ER membrane protein complex subunit 1 (H17B01.4a) in Caenorhabditis elegans

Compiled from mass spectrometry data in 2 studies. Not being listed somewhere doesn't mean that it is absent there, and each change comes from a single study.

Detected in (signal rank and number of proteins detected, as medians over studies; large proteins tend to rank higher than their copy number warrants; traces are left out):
L4 larva | rank 1500 of 6000 (1 study)
whole body | rank 1900 of 5800 (2 studies, 1200 to 2700)

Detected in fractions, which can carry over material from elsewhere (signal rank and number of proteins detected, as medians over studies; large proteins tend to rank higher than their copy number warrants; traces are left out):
L4 larva, mitochondria | rank 540 of 5900 (1 study)